Title: Homo sapiens WWTR1 – WW domain-containing transcription regulator protein 1

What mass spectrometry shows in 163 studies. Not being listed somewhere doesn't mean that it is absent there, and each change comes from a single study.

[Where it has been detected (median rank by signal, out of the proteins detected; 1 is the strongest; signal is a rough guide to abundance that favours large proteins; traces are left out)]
soleus muscle: no. 260 of 5800 (1 study)
blood outgrowth endothelial cells: no. 1200 of 8300 (1 study)
MD55A3 cells: no. 1100 of 7700 (1 study)
endothelial colony forming cells: no. 1400 of 8300 (1 study)
liver endothelial cells: no. 1400 of 8400 (1 study)
cardiac endothelial cells: no. 1400 of 8400 (1 study)
MO3.13 cells: no. 980 of 2600 (2 studies, 280 to 1700)
lung endothelial cells: no. 1800 of 8500 (1 study)
brain endothelial cells: no. 1800 of 8500 (1 study)
kidney endothelial cells: no. 1800 of 8500 (1 study)
IMR-90 cells: no. 1800 of 7500 (1 study)
skin fibroblasts: no. 1800 of 7300 (2 studies, 1700 to 2000)
aortic endothelial cells: no. 1900 of 6100 (2 studies, 1500 to 2400)
iPSC-derived astrocytes (Homo sapiens with JC polyomavirus): no. 2300 of 7600 (1 study)
HUVEC: no. 2300 of 7500 (4 studies, 1500 to 4200)
HT-1080 cells: no. 2700 of 8500 (2 studies, 1600 to 3800)
cancer-associated fibroblasts: no. 2400 of 6400 (1 study)
synovial fibroblasts: no. 1400 of 2200 (1 study)
coronary artery endothelial cells: no. 2100 of 4700 (3 studies, 1300 to 2900)
K029A cells: no. 2500 of 6300 (1 study)
umbilical vein endothelial cells: no. 2300 of 5600 (4 studies, 990 to 2500)
143B cells: no. 2200 of 4500 (1 study)
A375 cells: no. 2900 of 8000 (5 studies, 2700 to 4200)
PC-3 cells: no. 2900 of 7500 (5 studies, 1400 to 4700)
MIA PaCa-2 cells: no. 2600 of 6100 (5 studies, 2300 to 4800)
endothelial cells: no. 2200 of 4300 (1 study)
RPE1 cells: no. 2400 of 5100 (2 studies, 2200 to 2700)
A549 cells (Homo sapiens with Simian adenovirus Y25 with Severe acute respiratory syndrome coronavirus 2): no. 2800 of 6400 (1 study)
WM239A cells: no. 3000 of 7200 (1 study)
Calu-3 cells (Homo sapiens with Severe acute respiratory syndrome coronavirus 2): no. 3100 of 7500 (2 studies, 3000 to 3200)
Panc 10.05 cells: no. 2700 of 5500 (1 study)
LM2 cells: no. 3100 of 7400 (1 study)
OV81.2 cells: no. 3100 of 7200 (1 study)
PANC-1 cells: no. 3100 of 7200 (4 studies, 2200 to 4200)
brain microvascular endothelial cells: no. 3000 of 6500 (2 studies, 2900 to 3000)
glioblastoma cells: no. 3500 of 8700 (2 studies, 2500 to 4400)
BT-549 cells: no. 3300 of 7500 (1 study)
SK-OV-3 cells: no. 2500 of 4400 (2 studies, 2000 to 3000)
HFFF-TERT fibroblasts (Homo sapiens with Human betaherpesvirus 5): no. 3000 of 6200 (1 study)
IGROV1 cells: no. 2700 of 5200 (1 study)
Caki-2 cells: no. 2200 of 3300 (1 study)
HFFF-TERT fibroblasts (Homo sapiens with human cytomegalovirus): no. 3000 of 5800 (1 study)
NIH:OVCAR-3 cells: no. 2800 of 4900 (1 study)
U251 cells: no. 3300 of 6600 (2 studies, 3000 to 3500)
liver sinusoidal endothelial cells: no. 3300 of 6800 (1 study)
fibroblasts (Homo sapiens with human cytomegalovirus): no. 3300 of 6600 (1 study)
A-498 cells: no. 3500 of 7400 (1 study)
BeWo b30 cells: no. 2600 of 4000 (1 study)
dermal microvascular endothelial cells: no. 3400 of 6700 (2 studies, 3000 to 3700)
SK-MEL-28 cells: no. 4400 of 11000 (1 study)
OVCAR-3 cells: no. 4000 of 8700 (2 studies, 3000 to 5000)
EBC-1 cells: no. 3600 of 7100 (1 study)
iPSC-derived retinal pigment epithelium: no. 3800 of 7600 (1 study)
renal proximal tubular epithelial cells (Homo sapiens with BK polyomavirus): no. 3800 of 7500 (1 study)
MRC-5 cells (Homo sapiens with Simian adenovirus Y25 with Severe acute respiratory syndrome coronavirus 2): no. 3400 of 5900 (1 study)
cancer cell lines: no. 3800 of 7300 (1 study)
renal proximal tubular epithelial cells: no. 3900 of 7500 (1 study)
mesenchymal stem cells: no. 3900 of 7500 (1 study)
EA.hy926 cells: no. 4000 of 7900 (2 studies, 2800 to 5300)
bronchial epithelial cells (Homo sapiens with Severe acute respiratory syndrome coronavirus 2): no. 3300 of 5400 (1 study)
MDA-MB-468 cells: no. 4800 of 11000 (1 study)
MRC-5 cells: no. 3600 of 5900 (1 study)
BT40 cells: no. 3200 of 4600 (1 study)
A549-ACE2 cells (Homo sapiens with Severe acute respiratory syndrome coronavirus 2): no. 3500 of 5700 (1 study)
OV231 cells: no. 4000 of 7200 (1 study)
cultured adipocytes: no. 3600 of 6000 (1 study)
foreskin fibroblasts: no. 4500 of 9000 (1 study)
HaCaT cells (Homo sapiens with Human alphaherpesvirus 1): no. 3900 of 6600 (1 study)
A549-ACE2 cells: no. 3600 of 5700 (1 study)
LPS141 cells: no. 4400 of 8200 (1 study)
SNU-423 cells: no. 4000 of 6600 (1 study)
MDA-MB-231 cells: no. 4300 of 7700 (5 studies, 750 to 6500)
SKOV3-IP1 cells: no. 3900 of 6300 (1 study)
A549 cells: no. 4300 of 7700 (8 studies, middle half 3300 to 5000)
KURAMOCHI cells: no. 3500 of 5100 (1 study)
hTERT RPE-1 cells: no. 3900 of 6100 (2 studies, 2600 to 5200)
MEL202 R625G-DEG cells: no. 4400 of 7900 (1 study)
PEO1 cells: no. 4000 of 6300 (1 study)
A549 cells (Homo sapiens with Influenza A virus): no. 4800 of 8800 (2 studies, 4600 to 4900)
bronchial epithelial cells (Homo sapiens with Severe acute respiratory syndrome-related coronavirus): no. 3800 of 5400 (1 study)
A549-ACE2 cells (Homo sapiens with Severe acute respiratory syndrome-related coronavirus): no. 3900 of 5700 (1 study)
A431 cells: no. 4600 of 8000 (2 studies, 4100 to 5200)
HaCaT cells: no. 4200 of 6600 (1 study)
MCF7 and T47D cells: no. 4500 of 7400 (1 study)
ARPE-19 cells: no. 4200 of 6600 (2 studies, 3200 to 5300)
HepG2 cells: no. 4700 of 8200 (1 study)
SW1990 cells: no. 4400 of 7000 (1 study)
A549-hACE2 cells: no. 4300 of 6700 (1 study)
SK-MEL-147 cells: no. 4700 of 8000 (1 study)
HFFF2 cells: no. 4300 of 6700 (1 study)
A549-hACE2 cells (Homo sapiens with Severe acute respiratory syndrome coronavirus 2): no. 4500 of 6700 (1 study)
NCI-H2030 cells: no. 4900 of 7900 (1 study)
kidney tubular epithelial cells: no. 5400 of 9200 (1 study)
HCT116 cells: no. 5100 of 8300 (5 studies, 4400 to 6000)
GAMG cells: no. 4800 of 7400 (1 study)
Hep3B2.1-7 cells: no. 4600 of 6600 (1 study)
SW480 cells: no. 5300 of 8800 (2 studies, 4700 to 5900)
HFFF2 cells (Homo sapiens with Human betaherpesvirus 5): no. 4600 of 6800 (1 study)
bone marrow mesenchymal stem cells: no. 4800 of 7100 (1 study)
MelJuSo cells: no. 4600 of 6700 (1 study)
giant cell tumor of bone cells: no. 4800 of 7000 (1 study)
NCI-H1975 cells: no. 5100 of 7900 (1 study)
D283 Med cells: no. 5700 of 9600 (1 study)
U2OS cells: no. 5400 of 8700 (3 studies, 3000 to 6400)
embryonic stem cells: no. 5500 of 9000 (1 study)
SK-MEL-2 cells: no. 5200 of 8000 (1 study)
iPSC-derived cardiomyocytes: no. 5500 of 8800 (2 studies, 3400 to 7600)
embryoid bodies: no. 5600 of 9000 (1 study)
PSN1 cells: no. 5700 of 8900 (1 study)
1321N1 cells: no. 6300 of 11000 (1 study)
fibroblasts: no. 5300 of 7600 (1 study)
induced pluripotent stem cells: no. 5400 of 7900 (1 study)
ovarian tumor: no. 5900 of 8900 (1 study)
HAP1 cells: no. 5700 of 8500 (3 studies, 4100 to 6100)
HEK293 cells: no. 6500 of 11000 (1 study)

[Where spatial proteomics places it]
cytosol: NCI-H2009 cells, SGBS preadipocytes

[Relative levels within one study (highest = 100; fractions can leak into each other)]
soft tissue cancer cell lines 100, skin cancer cell lines 87, kidney cancer cell lines 83, central nervous system cancer cell lines 80, down to haematopoietic and lymphoid cancer cell lines 15
HCC1937 cells 100, BT-549 cells 78, HCC70 cells 69, HCC1954 cells 56, down to MCF7 cells 42
HCC38 cells 100, HCC1143 cells 51, CAL-51 cells 40, MDA-MB-157 cells 39, down to MCF7 cells 23
HCC1937 cells 100, HCC1599 cells 77, BT-549 cells 70, MDA-MB-468 cells 62, down to SUM185PE cells 37
foreskin fibroblasts 100, embryoid bodies 56, embryonic stem cells 56
SH-4 cells 100, RPMI-7951 cells 70, SK-MEL-3 cells 61, SK-MEL-1 cells 57, down to G-361 cells 44
SNU-387 cells 100, PH5CH hepatocytes 55, HLE cells 34, HLF cells 26, down to PLC/PRF/5 cells 3
PANC-1 cells 100, MIA PaCa-2 cells 94, Panc 10.05 cells 69, SW1990 cells 24, down to AsPC-1 cells 4
SNU-387 cells 100, PH5CH cells 54, HLE cells 34, HLF cells 26, down to PLC/PRF/5 cells 2

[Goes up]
human A375 melanoma cells; CR-1-31-B (10 nM, 36 h) vs DMSO: 1.9x (n=4)
BRAF-inhibitor-resistant human A375R melanoma cells selected with PLX4032 vs human A375 melanoma cells; BRAF-inhibitor-resistant A375R vs parental A375, both DMSO-treated: 1.6x (n=4)
human A549 cells; NS1 G184R vs NS1 G184 virus (dsRNA-binding mutant, F103/M106 background): quantified only in dsRBD mutant FM G184R (n=6)
human A673 Ewing sarcoma cells with doxycycline-inducible EWSR1-FLI1 shRNA; doxycycline-induced EWSR1-FLI1 knockdown vs untreated: 2.4x (n=3)
human HEK293T cells; chronic heat stress 39 °C for 4 days vs 37 °C, wild type: 3.2x (n=3)
human HEK293T cells; chronic heat stress 39 °C for 4 days vs 37 °C, Hsp90α knockout: 2.2x (n=3)
human HEK293T cells; MG132 vs DMSO in complete medium: 4.3x (n=4)
human HEK293T cells; MLN4924 vs DMSO in complete medium: 5.1x (n=4)
human HEK293T cells; MG132 vs DMSO in cysteine-free medium: 3.3x (n=4)
human HEK293T cells; MLN4924 vs DMSO in cysteine-free medium: 4.9x (n=4)
human embryonic stem cell-derived skeletal muscle myotubes (GENEA016 line) differentiated in culture; follistatin vs untreated: 1.9x (n=3)
human HFFF-TERT fibroblasts; MG132 (from 2 h after infection) vs no MG132, in vaccinia virus infection at 12 h: 1.4x (n=3)
proliferative early-passage human IMR90 lung fibroblasts; DMAG-17 (3 days) vs untreated: 1.6x (n=3)
proliferative early-passage human IMR90 lung fibroblasts; hydrogen peroxide (2 h, lysed 24 h later) vs untreated: 1.5x (n=3)
human iPSC-derived endothelial cells vs human induced pluripotent stem cells; iPSC-derived endothelial cells (day 21) vs undifferentiated iPSCs: quantified only in iEC (n=3)
human JMSU1 bladder cancer cells; erdafitinib-resistant vs parental: 1.8x (n=3)
human K029A melanoma cells; chronic BRAF-inhibitor resistant vs parental, both DMSO-treated: 1.9x (n=3)
immortalized human KM155C25 skeletal muscle satellite cells; differentiation day 4 (96 h) vs proliferating myoblasts (day -1): 1.6x (n=3)
human MO3.13 oligodendroglial cell line; PMA (96 h) vs untreated: 2.7x (n=3)
human MO3.13 oligodendroglial cell line; PMA vs untreated: 1.8x (n=3)
primary human myotubes differentiated in culture from skeletal muscle myoblasts in serum-free medium; IGF1 supplementation vs none, day 5 of differentiation: 4x (n=4)
primary human myotubes differentiated in culture from skeletal muscle myoblasts in serum-free medium; day 10 vs day 1 of differentiation, without IGF1: 19x (n=4)
human PANC-1 pancreatic cancer cells; RMC-7977 (168 h) vs DMSO: 1.6x (n=3)
human PC3 prostate cancer cells vs human RWPE-1 benign prostate epithelial cells; PC3 prostate cancer cells vs benign RWPE-1 cells, both in MEM: 3x (n=3)
in vitro differentiated human SGBS adipocytes; rosiglitazone vs DMSO (8 days): 2.1x (n=3)
in vitro differentiated human SGBS adipocytes; 10 µM TBBPS vs DMSO (8 days): 2.5x (n=4)
in vitro differentiated human SGBS adipocytes; 10 µM TCBPS vs DMSO (8 days): 2x (n=4)
human umbilical vein endothelial cells (HUVEC) cultured under flow or static conditions; oscillatory shear stress vs static: 1.6x (n=4)

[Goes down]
human 22Rv1 prostate cancer cells vs human RWPE-1 benign prostate epithelial cells; 22Rv1 prostate cancer cells vs benign RWPE-1 cells, both in MEM: quantified only in RWPE-1 MEM (n=3)
human A375 melanoma cells; riboflavin-deficient vs 1 µM riboflavin medium, 144 h: 1.5x (n=5)
human gingival fibroblasts cultured in vitro; HSV-1 infection 36 h vs 0 h: 1.6x (n=3)
human gingival fibroblasts cultured in vitro; HSV-1 infection 48 h vs 0 h: 1.9x (n=3)
human gingival fibroblasts cultured in vitro; HSV-1 infection 72 h vs 0 h: 1.8x (n=3)
patient-derived GNS166 glioma stem cells cultured as adherent neural stem cell cultures; 5 µM FRB44 vs untreated: 1.7x (n=4)
patient-derived GNS166 glioma stem cells cultured as adherent neural stem cell cultures; 5 µM FRB56 vs untreated: 2.2x (n=4)
human HCT116 colorectal cancer cells; BRG1 knockout after 8 months vs early time point: 1.4x (n=2)
human HMC3 microglial cells; narciclasine (24 h) vs DMSO: 1.6x (n=3)
human HMC3 microglial cells; Torin2 (24 h) vs DMSO: 3.1x (n=3)
human Hs578T breast cancer cells; CD44 siRNA knockdown vs control: 1.4x (n=3)
H9 human embryonic stem cells differentiating into induced neurons by NGN2 induction; day 1 vs day 0 of neuronal differentiation: 1.5x (n=2)
H9 human embryonic stem cells differentiating into induced neurons by NGN2 induction; day 4 vs day 0 of neuronal differentiation: 2x (n=2)
H9 human embryonic stem cells differentiating into induced neurons by NGN2 induction; day 6 vs day 0 of neuronal differentiation: 4.8x (n=2)
H9 human embryonic stem cells differentiating into induced neurons by NGN2 induction; day 8 vs day 0 of neuronal differentiation: 3.7x (n=2); this study has 2 more such comparisons
human induced pluripotent stem cells 201B7 vs human dermal fibroblasts HDF1388 in culture; iPSC 201B7 vs parental dermal fibroblasts: quantified only in Fibroblasts (n=3)
small extracellular vesicles from the supernatant of human iPSC-derived astrocytes; JC polyomavirus infection (day 28) vs mock infection: 2.5x (n=4)
immortalized human KM155C25 skeletal muscle satellite cells; differentiation day 1 (24 h) vs proliferating myoblasts (day -1): 1.9x (n=3)
human LNCaP prostate cancer cells vs human RWPE-1 benign prostate epithelial cells; LNCaP prostate cancer cells vs benign RWPE-1 cells, both in MEM: quantified only in RWPE-1 MEM (n=3)
human MCF7 breast cancer cells; long-term estrogen-deprived (LTED) cells in their own estrogen-free medium vs parental cells in normal medium: 2x (n=3)
human MD55A3 melanoma cells; IFNγ (250 U/ml, 48 h) vs untreated: 5.7x (n=2)
human MDA-MB-231 breast cancer cells; palbociclib (7 days) vs DMSO, in serum-containing medium: 1.4x (n=2)
human MDA-MB-231 breast cancer cells; palbociclib (7 days) vs DMSO, serum-free medium for the last 24 h: 1.4x (n=3)
human NCI-H1944 lung adenocarcinoma cells; IFN-γ (48 h) vs no IFN-γ, both with negative control siRNA: 1.4x (n=3)
human PC3 cells; compound T (48 h) vs DMSO: 3.6x (n=3)
human umbilical vein endothelial cells (HUVEC) cultured under flow or static conditions; laminar vs oscillatory shear stress: 1.7x (n=4)

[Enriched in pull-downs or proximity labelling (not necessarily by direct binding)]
streptavidin pull-downs of biotinylated proteins from human A375 melanoma cells expressing miniTurbo-tagged SOX10 vs streptavidin pull-downs of biotinylated proteins from human A375 melanoma cells expressing nuclear-localized miniTurbo; N-terminal miniTurbo-SOX10 pull-down vs NLS-miniTurbo control: quantified only in mT-SOX10 (n=3)
streptavidin pull-downs from primary human cardiac fibroblasts expressing BioID2 constructs; MYC-BioID2-WWTR1 (TAZ) pull-down vs empty MYC-BioID2 pull-down: quantified only in TAZ bait (n=2)
endogenous immunopurifications from human HEK293A cells; YAP1 antibody IP in parental cells vs YAP1 antibody IP in YAP1 knockout cells: quantified only in YAP1 IP (n=3)
anti-FLAG pull-downs from human umbilical vein endothelial cells (HUVECs) transduced with adenovirus; FLAG-TAZ S89A pull-down vs GFP control pull-down: 8300x (n=3)
streptavidin BioID pull-downs from human LX-2 hepatic stellate cells; BirA-TAZ pull-down vs BirA empty: quantified only in BirA-TAZ (n=3)

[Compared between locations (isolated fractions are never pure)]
Homo sapiens; blood outgrowth endothelial cells vs umbilical vein endothelial cells, both untreated: 1.6x higher (n=3)
Homo sapiens; cancer-associated fibroblasts vs cancer cell lines: 4.2x higher (n=3)
Homo sapiens; foreskin fibroblasts vs H9 embryonic stem cells: 1.7x higher (n=3)
Homo sapiens; immortalized HCMEC/D3 cells vs primary HBMVEC: 2.8x lower (n=3)
Homo sapiens; HepG2 cells vs PH5CH hepatocytes: 6.3x lower (n=3)
Homo sapiens; KURAMOCHI vs NIHOVCAR3 cells: 1.9x lower (n=6)

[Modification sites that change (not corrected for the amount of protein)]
S105 phosphorylation (Q9GZV5): human 59M ovarian cancer cells; CT45 siRNA vs control siRNA, untreated: 1.6x higher (n=4)
S105 phosphorylation (Q9GZV5): human 59M ovarian cancer cells; CT45 siRNA vs control siRNA, carboplatin: 2.5x lower (n=4)
S105 phosphorylation (Q9GZV5): human HCT116 cells; Salmonella infection (30 min) vs uninfected: 1.9x lower (n=3)
S105 phosphorylation (Q9GZV5): human HCT116 cells; Salmonella infection (2 h) vs uninfected: 1.9x lower (n=3)
S393 phosphorylation (Q9GZV5): human pancreatic ductal adenocarcinoma cells; copanlisib plus subasumstat (24 h) vs vehicle control (24 h): 2.4x lower (n=3)
S62 phosphorylation (Q9GZV5): human NCI-H358 lung cancer cells; MRTX1257 (24 h) vs DMSO: 2.5x lower (n=4)
S62 phosphorylation (Q9GZV5): human MIA PaCa-2 pancreatic cancer cells; MRTX1257 (24 h) vs DMSO: 1.9x lower (n=4)
S66 phosphorylation (Q9GZV5): human coronary artery endothelial cells in culture; VEGFA (15 min) vs untreated: quantified only in VEGFA 15 min (n=4)
S66 phosphorylation (Q9GZV5): human OVCAR5 ovarian cancer cells; cisplatin for 24 h vs untreated, V5-CT45 cells: 1.5x lower (n=4)
S89 phosphorylation (Q9GZV5): human pancreatic tissue; pancreatic tumor vs non-tumor tissue: 5.1x higher (n=15)
T283 phosphorylation (Q9GZV5): human cardiac myocytes (HCM) in culture; 10% serum (10 min) vs untreated: 2.4x lower (n=4)
T67 and/or S69 phosphorylation (Q9GZV5): human iPSC-derived alveolar epithelial type 2 cells carrying doxycycline-inducible KRAS G12D; doxycycline-induced KRAS G12D vs vehicle: 1.3x lower (n=4)
T98 phosphorylation (Q9GZV5): human HaCaT cells; 10% serum (10 min) vs untreated: 10x higher (n=4)